== Saccharomyces cerevisiae Glutathione synthetase GSH2 (GSH2) [Q08220] ==

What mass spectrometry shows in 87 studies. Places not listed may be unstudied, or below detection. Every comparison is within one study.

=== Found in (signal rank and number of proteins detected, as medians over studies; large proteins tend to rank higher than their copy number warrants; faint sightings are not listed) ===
cultured cells  #900 of 3000 (80 studies, middle half 720 to 1100)
meiotic cells  #900 of 2600 (1 study)
colonies  #1200 of 2500 (1 study)

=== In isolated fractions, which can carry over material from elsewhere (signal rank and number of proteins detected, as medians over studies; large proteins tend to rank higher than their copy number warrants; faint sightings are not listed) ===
cultured cells, soluble fraction  #650 of 2700 (2 studies, 590 to 720)

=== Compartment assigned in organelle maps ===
cytosol  yeast cells

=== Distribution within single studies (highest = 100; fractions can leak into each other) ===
fractions of cultured cells: whole 100, crude membranes 14, ER membranes, Rtn1 immunoisolation 9, carbonate-washed membranes 6
fractions of cultured cells: 50 kDa filter retentate 100, 100 kDa filter retentate 37, 30 kDa filter retentate 9
fractions of cultured cells: cytosol 100, 3,000 g pellet 27, 12,000 g pellet 21, 1,000 g pellet 21, down to 24,000 g pellet 18

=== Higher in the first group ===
46 °C for 30 min vs 25 °C — soluble fraction of Saccharomyces cerevisiae cultures — 2.1× (n=3)
Hsf1 depletion with Msn2/Msn4 deletion vs wild type, at 37 °C for 60 min — Saccharomyces cerevisiae cells — 6.5× (n=3)
desiccated and rehydrated soluble fraction vs total lysate — clarified lysate of Saccharomyces cerevisiae BY4742 cells from log-phase culture — 3.2× (n=3)
prior heat shock vs no heat shock, 1 h glucose starvation — haploid Saccharomyces cerevisiae cells grown in SCD medium — 1.6× (n=4)

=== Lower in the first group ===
37 °C for 60 min vs 25 °C, wild type — Saccharomyces cerevisiae cells — 3.7× (n=3)
0.45 mM H2O2 (15 min) vs untreated, monosome fraction — sucrose gradient fractions of formaldehyde-crosslinked cytoplasmic extracts from Saccharomyces cerevisiae BY4741 cells — 3.7× (n=4)
10 mM 3-AT (15 min) vs untreated, monosome fraction — sucrose gradient fractions of formaldehyde-crosslinked cytoplasmic extracts from Saccharomyces cerevisiae BY4741 cells — 3.5× (n=4)

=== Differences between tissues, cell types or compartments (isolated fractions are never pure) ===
Elo3-isolated ER membranes vs whole cell lysate — Saccharomyces cerevisiae cells expressing Elo3 bait grown in SCD complete medium — 6.9× lower (n=3)
Rtn1-isolated ER membranes vs whole cell lysate — Saccharomyces cerevisiae cells expressing Rtn1 bait grown in SCD complete medium — 7.7× lower (n=3)